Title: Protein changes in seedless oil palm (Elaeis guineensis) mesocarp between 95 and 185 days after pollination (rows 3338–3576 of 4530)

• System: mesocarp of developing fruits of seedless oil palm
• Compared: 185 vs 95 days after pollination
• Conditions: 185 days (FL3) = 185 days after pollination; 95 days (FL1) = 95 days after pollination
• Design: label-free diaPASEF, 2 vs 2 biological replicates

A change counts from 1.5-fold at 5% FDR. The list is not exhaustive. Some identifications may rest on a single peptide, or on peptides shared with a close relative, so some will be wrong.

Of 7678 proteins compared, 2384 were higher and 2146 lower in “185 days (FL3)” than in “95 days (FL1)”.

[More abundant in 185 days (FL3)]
id,protein,factor,consistent replicates
ncbi_105051377,XP_010930084.1 DNA-directed RNA polymerases II and IV subunit 5A,1.9x,2/2
ncbi_105055263,"XP_010935338.1 nicotinate-nucleotide pyrophosphorylase [carboxylating], chloroplastic isoform X1",1.9x,2/2
ncbi_105041055,XP_010916147.1 ERAD-associated E3 ubiquitin-protein ligase component HRD3,1.9x,2/2
ncbi_105046821,XP_010923852.1 autophagy-related protein 8C,1.9x,2/2
ncbi_105036055,XP_010910092.1 transmembrane 9 superfamily member 12,1.9x,2/2
ncbi_105047367,XP_010924581.1 golgin candidate 5 isoform X1,1.9x,2/2
ncbi_105054534,XP_010934372.1 protein transport protein SEC23,1.9x,2/2
ncbi_105060526,XP_010942585.1 phosphatidylinositol/phosphatidylcholine transfer protein SFH9,1.9x,2/2
ncbi_105041105,XP_010916213.1 protein VAC14 homolog,1.9x,2/2
ncbi_105047579,XP_010924860.1 splicing factor SF3a60 homolog,1.9x,2/2
ncbi_105061379,XP_010943704.2 LOW QUALITY PROTEIN: sialyltransferase-like protein 1,1.9x,2/2
ncbi_105049057,XP_010926894.1 protein PAT1 homolog 1,1.9x,2/2
ncbi_105053157,XP_010932515.1 annexin D5,1.9x,2/2
ncbi_105045567,XP_010922202.1 NADPH:quinone oxidoreductase,1.9x,2/2
ncbi_105059787,XP_010941529.1 DNA damage-binding protein 1a,1.9x,2/2
ncbi_105050069,XP_010928231.1 alpha-mannosidase 2,1.9x,2/2
ncbi_105045186,XP_010921662.1 UDP-glucuronic acid decarboxylase 2 isoform X1,1.9x,2/2
ncbi_105035033,"XP_010908727.1 acyl-coenzyme A thioesterase 9, mitochondrial",1.9x,2/2
ncbi_105047598,XP_010924892.1 riboflavin synthase,1.9x,2/2
ncbi_105037126,XP_010911155.1 IAA-amino acid hydrolase ILR1-like 1 isoform X1,1.9x,2/2
ncbi_105036012,XP_010910048.1 oxysterol-binding protein-related protein 3A,1.9x,2/2
ncbi_105040203,XP_010914929.1 GTP-binding nuclear protein Ran1B,1.9x,2/2
ncbi_105051592,XP_010930422.1 putative 12-oxophytodienoate reductase 11,1.9x,2/2
ncbi_105034311,XP_010907714.1 dnaJ protein homolog,1.9x,2/2
ncbi_105055800,"XP_010936098.1 7-hydroxymethyl chlorophyll a reductase, chloroplastic",1.9x,2/2
ncbi_105049749,XP_019707679.1 uncharacterized protein LOC105049749,1.9x,2/2
ncbi_105043956,XP_010919989.1 TOM1-like protein 1,1.9x,2/2
ncbi_105032341,XP_010905074.1 uncharacterized protein LOC105032341 isoform X1,1.9x,2/2
ncbi_105036009,XP_019703074.2 ribonuclease TUDOR 1,1.9x,2/2
ncbi_105047735,XP_010925094.1 coatomer subunit beta'-1,1.9x,2/2
ncbi_105047742,"XP_010925102.1 psbP domain-containing protein 5, chloroplastic",1.9x,2/2
ncbi_105047206,"XP_010924327.1 ATP-dependent Clp protease proteolytic subunit-related protein 4, chloroplastic isoform X1",1.9x,2/2
ncbi_105046007,"XP_010922774.1 cysteine desulfurase 1, chloroplastic isoform X1",1.9x,2/2
ncbi_105044706,XP_010920994.1 uncharacterized protein LOC105044706,1.9x,2/2
ncbi_105057228,XP_010938050.1 uncharacterized protein LOC105057228,1.9x,2/2
ncbi_105059878,"XP_010941674.1 peroxisomal 2,4-dienoyl-CoA reductase",1.9x,2/2
ncbi_105036838,XP_010910867.2 vesicle-associated membrane protein 711,1.9x,2/2
ncbi_105059874,"XP_010941664.1 probable gamma-aminobutyrate transaminase 3, mitochondrial",1.9x,2/2
ncbi_105058694,"XP_010940006.2 uncharacterized protein At1g26090, chloroplastic",1.9x,2/2
ncbi_105058949,XP_029116080.1 glutamine synthetase nodule isozyme isoform X1,1.9x,2/2
ncbi_105043575,"XP_019705396.1 probable plastid-lipid-associated protein 10, chloroplastic",1.9x,2/2
ncbi_105040011,XP_010914681.1 uncharacterized protein LOC105040011,1.9x,2/2
ncbi_105055781,XP_010936073.1 tryptophan synthase alpha chain,1.9x,2/2
ncbi_105044446,XP_010920655.1 malonate--CoA ligase isoform X1,1.9x,2/2
ncbi_105052740,XP_010931977.1 mitochondrial Rho GTPase 1 isoform X1,1.9x,2/2
ncbi_105053250,XP_010932648.1 5-methyltetrahydropteroyltriglutamate--homocysteine methyltransferase 2,1.9x,2/2
ncbi_105038785,XP_010912988.1 plant intracellular Ras-group-related LRR protein 3,1.9x,2/2
ncbi_105055994,"XP_010936351.2 chaperone protein ClpB3, chloroplastic isoform X1",1.9x,2/2
ncbi_105049676,XP_010927713.1 conserved oligomeric Golgi complex subunit 2 isoform X1,1.9x,2/2
ncbi_105047826,XP_010925225.1 uncharacterized protein LOC105047826 isoform X1,1.9x,2/2
ncbi_105053610,XP_010933147.1 uncharacterized protein LOC105053610,1.9x,2/2
ncbi_105045122,"XP_019706124.2 GTP-binding protein SAR1A, partial",1.9x,2/2
ncbi_105050963,"XP_010929492.1 histidine biosynthesis bifunctional protein hisIE, chloroplastic isoform X1",1.9x,2/2
ncbi_105032216,XP_010904897.1 guanylate-binding protein 4,1.9x,2/2
ncbi_105038179,"XP_010912195.1 pyruvate kinase 1, cytosolic",1.9x,2/2
ncbi_105044501,"XP_010920729.1 protein SLOW GREEN 1, chloroplastic",1.9x,2/2
ncbi_105050085,"XP_010928248.1 probable adenylate kinase 5, chloroplastic isoform X1",1.9x,2/2
ncbi_105033902,"XP_010907175.1 probable LL-diaminopimelate aminotransferase, chloroplastic isoform X1",1.9x,2/2
ncbi_105050528,XP_010928894.1 aspartyl protease family protein At5g10770,1.9x,2/2
ncbi_105054071,XP_010933774.1 vacuolar protein sorting-associated protein 35B isoform X1,1.9x,2/2
ncbi_105060636,XP_010942726.1 ERAD-associated E3 ubiquitin-protein ligase HRD1,1.9x,2/2
ncbi_105054770,"XP_010934663.1 transketolase, chloroplastic",1.9x,2/2
ncbi_105060254,XP_010942178.1 dynamin-2A isoform X1,1.9x,2/2
ncbi_105032363,XP_010905110.1 vacuolar protein sorting-associated protein 28 homolog 1,1.9x,2/2
ncbi_105050077,XP_010928239.1 dynamin-2A isoform X1,1.9x,2/2
ncbi_105033784,XP_010907005.1 V-type proton ATPase subunit G 1,1.9x,2/2
ncbi_105045485,XP_010922121.1 WD repeat-containing protein 11,1.9x,2/2
ncbi_105050788,XP_010929243.2 uncharacterized protein LOC105050788,1.9x,2/2
ncbi_105036083,XP_010910124.1 cysteine proteinase 1,1.9x,2/2
ncbi_105045461,XP_010922045.1 proteasome adapter and scaffold protein ECM29 isoform X1,1.9x,2/2
ncbi_105051028,XP_010929591.1 membrane-anchored ubiquitin-fold protein 4,1.9x,2/2
ncbi_105046456,"XP_010923356.1 probable homogentisate phytyltransferase 2, chloroplastic",1.9x,2/2
ncbi_105033115,"XP_010906080.1 probable glucan 1,3-alpha-glucosidase",1.9x,2/2
ncbi_105035444,XP_010909303.1 putative oxidoreductase TDA3,1.9x,2/2
ncbi_105039819,"XP_010914405.1 bifunctional 3-dehydroquinate dehydratase/shikimate dehydrogenase, chloroplastic",1.9x,2/2
ncbi_105051379,XP_010930087.1 exocyst complex component 5,1.9x,2/2
ncbi_105041277,XP_010916474.1 protein ASPARTIC PROTEASE IN GUARD CELL 1,1.9x,2/2
ncbi_105034180,XP_010907534.1 transmembrane protein 256 homolog,1.9x,2/2
ncbi_105039252,XP_010913636.1 26S proteasome regulatory subunit 4 homolog A isoform X1,1.9x,2/2
ncbi_105053109,XP_010932448.1 26S proteasome non-ATPase regulatory subunit 11 homolog,1.9x,2/2
ncbi_105055635,XP_019709603.1 serine carboxypeptidase-like 51 isoform X1,1.9x,2/2
ncbi_105034692,XP_010908240.1 chorismate mutase 2,1.9x,2/2
ncbi_105033029,"XP_010905963.1 DNA polymerase I A, chloroplastic isoform X1",1.9x,2/2
ncbi_105061169,XP_010943439.1 uncharacterized protein LOC105061169 isoform X1,1.9x,2/2
ncbi_105039821,"XP_010914406.1 bifunctional 3-dehydroquinate dehydratase/shikimate dehydrogenase, chloroplastic isoform X1",1.9x,2/2
ncbi_105042099,XP_010917499.1 LOW QUALITY PROTEIN: uncharacterized protein LOC105042099,1.9x,2/2
ncbi_105032035,XP_010904706.1 transmembrane 9 superfamily member 7 isoform X1,1.9x,2/2
ncbi_105055092,XP_010935107.1 synaptotagmin-2 isoform X1,1.9x,2/2
ncbi_105051869,XP_010930814.1 trafficking protein particle complex subunit 12,1.9x,2/2
ncbi_105045269,XP_010921791.1 lysine-specific demethylase JMJ25 isoform X1,1.9x,2/2
ncbi_105044448,XP_010920652.1 serine carboxypeptidase-like,1.9x,2/2
ncbi_105051353,XP_010930035.1 tryptamine 5-hydroxylase,1.9x,2/2
ncbi_105043303,"XP_019705735.1 mechanosensitive ion channel protein 1, mitochondrial",1.9x,2/2
ncbi_105048938,XP_010926744.1 uncharacterized protein LOC105048938,1.9x,2/2
ncbi_105040379,XP_010915172.1 serine/threonine-protein phosphatase PP2A-1 catalytic subunit,1.9x,2/2
ncbi_105059313,XP_019711054.1 bifunctional UDP-glucose 4-epimerase and UDP-xylose 4-epimerase 1 isoform X1,1.9x,2/2
ncbi_105042199,XP_010917620.1 transmembrane emp24 domain-containing protein p24beta3,1.9x,2/2
ncbi_105033325,"XP_010906376.1 external alternative NAD(P)H-ubiquinone oxidoreductase B2, mitochondrial isoform X1",1.9x,2/2
ncbi_105032346,XP_010905081.1 arabinosyltransferase RRA3,1.9x,2/2
ncbi_105046705,XP_010923671.1 accelerated cell death 11,1.9x,2/2
ncbi_105032451,XP_019701852.1 E3 ubiquitin-protein ligase UPL2,1.9x,2/2
ncbi_105058735,XP_010940059.1 uncharacterized protein LOC105058735,1.9x,2/2
ncbi_105049382,XP_010927308.1 splicing factor U2af small subunit B,1.9x,2/2
ncbi_105048631,XP_010926301.1 tubulin-folding cofactor C,1.9x,2/2
ncbi_105047315,XP_029121037.1 serine/threonine protein phosphatase 2A 55 kDa regulatory subunit B beta isoform isoform X1,1.9x,2/2
ncbi_105033610,XP_010906784.1 vacuolar protein sorting-associated protein 2 homolog 3,1.9x,2/2
ncbi_105032103,XP_010904755.1 sodium/hydrogen exchanger 2 isoform X1,1.9x,2/2
ncbi_105039708,XP_019704086.1 haloacid dehalogenase-like hydrolase domain-containing protein 3 isoform X1,1.9x,2/2
ncbi_105060026,"XP_010941897.1 allene oxide synthase 1, chloroplastic",1.9x,2/2
ncbi_105060212,XP_010942123.1 protein transport protein SEC13 homolog B,1.9x,2/2
ncbi_105046433,XP_010923320.2 LOW QUALITY PROTEIN: putative vesicle-associated membrane protein 726,1.8x,2/2
ncbi_105048297,XP_010925867.1 eukaryotic translation initiation factor 3 subunit L isoform X1,1.8x,2/2
ncbi_105053145,XP_010932502.1 transmembrane 9 superfamily member 3,1.8x,2/2
ncbi_105056366,XP_010936838.1 transmembrane 9 superfamily member 3,1.8x,2/2
ncbi_105049388,XP_019708104.1 LOW QUALITY PROTEIN: vacuolar protein sorting-associated protein 26B-like,1.8x,2/2
ncbi_105044424,XP_010920611.1 probable clathrin assembly protein At4g32285,1.8x,2/2
ncbi_105034489,XP_010907982.1 dnaJ protein homolog,1.8x,2/2
ncbi_105044926,"XP_010921331.1 pyruvate kinase, cytosolic isozyme",1.8x,2/2
ncbi_105052170,XP_010931203.1 uracil phosphoribosyltransferase,1.8x,2/2
ncbi_105053198,"XP_010932581.1 prohibitin-3, mitochondrial",1.8x,2/2

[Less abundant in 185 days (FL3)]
gene or accession,description,factor,consistent replicates
ncbi_105040131,XP_010914823.1 microtubule-associated protein 70-1,1.9x,2/2
ncbi_105039472,XP_019703968.1 SURP and G-patch domain-containing protein 1-like protein,1.9x,2/2
ncbi_105054256,XP_010934044.1 40S ribosomal protein S17,1.9x,2/2
ncbi_105033709,XP_010906913.1 zinc finger BED domain-containing protein RICESLEEPER 2,1.9x,2/2
ncbi_105035424,XP_010909272.1 uncharacterized protein LOC105035424,1.9x,2/2
ncbi_105060519,XP_010942564.1 protein phosphatase 1 regulatory inhibitor subunit PPP1R8 homolog,1.9x,2/2
ncbi_105042673,XP_010918273.1 L-type lectin-domain containing receptor kinase IV.2,1.9x,2/2
ncbi_105049583,XP_010911012.2 isocitrate dehydrogenase,1.9x,2/2
ncbi_105044127,XP_010920222.1 ER membrane protein complex subunit 8/9 homolog,1.9x,2/2
ncbi_105059616,XP_010941286.1 peptidyl-prolyl cis-trans isomerase CYP19-1,1.9x,2/2
ncbi_105032615,XP_010905407.1 serine/threonine-protein phosphatase PP1,1.9x,2/2
ncbi_105043585,XP_010919462.1 hsp70-Hsp90 organizing protein,1.9x,2/2
ncbi_105033017,XP_010905945.1 UBP1-associated protein 2B,1.9x,2/2
ncbi_105045329,XP_010921868.1 anion exchange protein 3 isoform X1,1.9x,2/2
ncbi_105059768,XP_010941498.1 GDSL esterase/lipase LIP-4,1.9x,2/2
ncbi_105037184,XP_010911178.1 putrescine hydroxycinnamoyltransferase 1,1.9x,2/2
ncbi_105047636,XP_010924948.1 vesicle transport v-SNARE 13 isoform X1,1.9x,2/2
ncbi_105041364,XP_010916612.1 caltractin isoform X1,1.9x,2/2
ncbi_105043992,XP_010920055.1 protein NRT1/ PTR FAMILY 8.3 isoform X1,1.9x,2/2
ncbi_105045733,XP_010922405.3 histone H2B,1.9x,2/2
ncbi_105059431,XP_010941025.1 bax inhibitor 1,1.9x,2/2
ncbi_105056782,XP_010937392.1 polyadenylate-binding protein 2 isoform X1,1.9x,2/2
ncbi_105035425,"XP_010909273.1 ferredoxin C 1, chloroplastic",1.9x,2/2
ncbi_105059035,XP_010940470.1 probable serine/threonine-protein kinase BSK3,1.9x,2/2
ncbi_105045638,XP_010922291.1 laccase-17,1.9x,2/2
ncbi_105058362,XP_010939563.1 exocyst complex component SEC6 isoform X1,1.9x,2/2
ncbi_109505336,XP_019703380.1 uncharacterized protein LOC109505336,1.9x,2/2
ncbi_105056693,"XP_010937293.1 20 kDa chaperonin, chloroplastic",1.9x,2/2
ncbi_105034828,XP_010908426.1 remorin isoform X1,1.9x,2/2
ncbi_105060391,XP_010942368.1 uncharacterized protein LOC105060391,1.9x,2/2
ncbi_105059163,XP_010940688.2 haloacid dehalogenase-like hydrolase domain-containing protein At2g33255,1.9x,2/2
ncbi_105032365,XP_010905109.1 remorin,1.9x,2/2
ncbi_105050755,XP_010929193.1 ubiquitin receptor RAD23b isoform X1,1.9x,2/2
ncbi_105035014,XP_010908706.1 replication protein A 32 kDa subunit B,1.9x,2/2
ncbi_105059911,"XP_029116243.1 peptidyl-prolyl cis-trans isomerase FKBP13, chloroplastic isoform X1",1.9x,2/2
ncbi_105034361,XP_029117433.1 uncharacterized protein LOC105034361 isoform X1,1.9x,2/2
ncbi_105038265,XP_010912312.1 40S ribosomal protein S14,1.9x,2/2
ncbi_105047087,XP_010924184.1 uncharacterized protein LOC105047087 isoform X1,1.9x,2/2
ncbi_105058084,XP_019710680.1 probable small nuclear ribonucleoprotein G isoform X1,1.9x,2/2
ncbi_105048335,XP_010925927.1 plasma membrane-associated cation-binding protein 1,1.9x,2/2
ncbi_105041340,XP_010916575.1 dr1-associated corepressor isoform X1,1.9x,2/2
ncbi_105047946,XP_010925404.1 RNA-binding protein 1 isoform X1,1.9x,2/2
ncbi_105044173,"XP_010920287.1 54S ribosomal protein L19, mitochondrial",1.9x,2/2
ncbi_105060274,XP_010942223.1 uncharacterized protein LOC105060274,1.9x,2/2
ncbi_105037055,XP_010911059.2 polyadenylate-binding protein RBP45,1.9x,2/2
ncbi_105045422,XP_010921997.1 uncharacterized protein LOC105045422 isoform X1,1.9x,2/2
ncbi_105045852,XP_010922577.1 ran-binding protein 1 homolog a,1.9x,2/2
ncbi_105033485,XP_010906616.1 uncharacterized protein LOC105033485,1.9x,2/2
ncbi_105056089,XP_010936467.1 putative G3BP-like protein,1.9x,2/2
ncbi_105046256,XP_010923094.1 EKC/KEOPS complex subunit TPRKB,1.9x,2/2
ncbi_105050389,XP_010928688.1 probable NAD(P)H dehydrogenase (quinone) FQR1-like 1,1.9x,2/2
ncbi_105035135,"XP_010908867.1 protein SCO1 homolog 1, mitochondrial",1.9x,2/2
ncbi_105033382,XP_010906449.1 binding partner of ACD11 1,1.9x,2/2
ncbi_105055760,XP_010936034.1 uncharacterized protein LOC105055760,1.9x,2/2
ncbi_105049327,XP_010927252.1 KH domain-containing protein HEN4,1.9x,2/2
ncbi_105058922,XP_010940307.1 60S ribosomal protein L23A isoform X1,1.9x,2/2
ncbi_105050619,XP_010929007.1 nuclear transcription factor Y subunit C-6,1.9x,2/2
ncbi_105052536,XP_010931676.1 U1 small nuclear ribonucleoprotein A,1.9x,2/2
ncbi_105055942,XP_010936284.1 probable prefoldin subunit 4,1.9x,2/2
ncbi_105034707,XP_010908263.1 membrane steroid-binding protein 2,1.9x,2/2
ncbi_105038407,XP_010912514.1 dirigent protein 22-like,1.9x,2/2
ncbi_105049575,"XP_010927580.1 fructose-bisphosphate aldolase 1, cytoplasmic",1.9x,2/2
ncbi_105043619,XP_010919525.1 uncharacterized protein LOC105043619,1.9x,2/2
ncbi_105046417,XP_010923297.1 thioredoxin H2-2,1.9x,2/2
ncbi_105033829,XP_029117241.1 THO complex subunit 4A isoform X1,1.9x,2/2
ncbi_105040849,XP_019704985.1 protein RTF1 homolog,1.9x,2/2
ncbi_105054772,XP_010934665.1 40S ribosomal protein S20-1,1.9x,2/2
ncbi_105049768,XP_010927814.1 survival of motor neuron-related-splicing factor 30,1.9x,2/2
ncbi_105040669,XP_010915618.1 protein trichome birefringence-like 39 isoform X1,1.9x,2/2
ncbi_105047770,XP_010925144.1 LOW QUALITY PROTEIN: potassium channel AKT1-like,1.9x,2/2
ncbi_105057453,XP_010938368.1 LOW QUALITY PROTEIN: sucrose synthase 4,1.9x,2/2
ncbi_105044458,XP_010920675.1 peroxiredoxin-2C,1.9x,2/2
ncbi_105053720,"XP_019709344.1 H/ACA ribonucleoprotein complex subunit 4, partial",1.9x,2/2
ncbi_105057147,XP_010937932.1 transcription initiation factor TFIID subunit 15b isoform X1,1.9x,2/2
ncbi_105034727,XP_010908286.2 translation initiation factor eIF-2B subunit delta,1.9x,2/2
ncbi_105038160,XP_010912175.1 magnesium transporter MRS2-1,1.9x,2/2
ncbi_105053372,XP_010932792.1 EKC/KEOPS complex subunit bud32,1.9x,2/2
ncbi_105038595,XP_010912746.1 preprotein translocase subunit SECE1,1.9x,2/2
ncbi_105051939,XP_010930891.1 ubiquitin-fold modifier 1,1.9x,2/2
ncbi_105055726,XP_010935980.2 uncharacterized protein LOC105055726,1.9x,2/2
ncbi_105043835,"XP_010919889.1 cytochrome c oxidase subunit 5b-2, mitochondrial isoform X1",1.9x,2/2
ncbi_105050506,XP_010928862.1 sm-like protein LSM7,1.9x,2/2
ncbi_105045714,XP_010922384.1 protein MIZU-KUSSEI 1-like,1.9x,2/2
ncbi_105048876,XP_029121508.1 ras-related protein RABA5e isoform X1,1.9x,2/2
ncbi_105050776,XP_010929230.1 probable protein phosphatase 2C 62 isoform X1,1.9x,2/2
ncbi_105057008,XP_010937730.1 nudix hydrolase 9 isoform X1,1.9x,2/2
ncbi_105047670,XP_010925008.1 V-type proton ATPase subunit B 2 isoform X1,1.9x,2/2
ncbi_105040415,XP_010915224.1 uncharacterized protein LOC105040415,1.9x,2/2
ncbi_105048531,XP_029121387.1 undifferentiated embryonic cell transcription factor 1-like,1.9x,2/2
ncbi_105035473,XP_010909344.1 uncharacterized protein LOC105035473,1.9x,2/2
ncbi_105036935,XP_029118113.1 uncharacterized protein LOC105036935,1.9x,2/2
ncbi_105051134,XP_029122574.1 protein BONZAI 1,1.9x,2/2
ncbi_105061100,XP_029116543.1 uncharacterized protein LOC105061100 isoform X2,1.9x,2/2
ncbi_105051146,XP_010929755.1 beta-galactosidase 15 isoform X1,1.9x,2/2
ncbi_105036407,XP_010910477.1 non-lysosomal glucosylceramidase isoform X1,1.9x,2/2
ncbi_105047264,XP_010924420.1 uncharacterized protein At4g28440,1.9x,2/2
ncbi_105061327,XP_010943641.1 heterogeneous nuclear ribonucleoprotein 1,1.9x,2/2
ncbi_105046045,XP_010922832.1 bifunctional bis(5'-adenosyl)-triphosphatase/adenylylsulfatase FHIT,1.9x,2/2
ncbi_105044492,XP_029120250.1 protein-tyrosine-phosphatase MKP1 isoform X1,1.9x,2/2
ncbi_105040994,XP_010916067.1 uncharacterized protein LOC105040994,1.9x,2/2
ncbi_105035316,"XP_010909150.1 50S ribosomal protein L4, chloroplastic",1.9x,2/2
ncbi_105033403,XP_019702193.1 protein virilizer homolog isoform X1,1.9x,2/2
ncbi_105032691,XP_010905506.1 U6 snRNA-associated Sm-like protein LSm6,1.8x,2/2
ncbi_105060522,XP_010942577.1 heterogeneous nuclear ribonucleoprotein 1,1.8x,2/2
ncbi_105054741,XP_010934626.1 heat shock protein 83,1.8x,2/2
ncbi_105042087,XP_010917483.1 LOW QUALITY PROTEIN: subtilisin-like protease SBT1.4,1.8x,2/2
ncbi_105035204,XP_010908960.1 protein TONNEAU 1a,1.8x,2/2
ncbi_105043778,XP_010919772.1 RNA-binding KH domain-containing protein PEPPER,1.8x,2/2
ncbi_105060039,"XP_010941922.1 30S ribosomal protein S9, chloroplastic",1.8x,2/2
ncbi_105055213,XP_019709767.1 ubiquitin domain-containing protein DSK2a isoform X1,1.8x,2/2
ncbi_105034473,XP_010907958.1 uncharacterized protein LOC105034473 isoform X1,1.8x,2/2
ncbi_105052681,XP_010931886.1 universal stress protein PHOS32,1.8x,2/2
ncbi_105042303,XP_010917753.1 serine/threonine-protein kinase EDR1,1.8x,2/2
ncbi_105051664,XP_010930497.1 cytochrome c,1.8x,2/2
ncbi_105059005,XP_010940423.1 uncharacterized protein LOC105059005 isoform X1,1.8x,2/2
ncbi_105053192,"XP_010932576.1 16.0 kDa heat shock protein, peroxisomal",1.8x,2/2
ncbi_105050642,XP_010929040.1 heterogeneous nuclear ribonucleoprotein A1,1.8x,2/2
ncbi_105046120,XP_010922929.1 ELMO domain-containing protein A isoform X1,1.8x,2/2
ncbi_12079428,YP_006073145.1 ribosomal protein S19,1.8x,2/2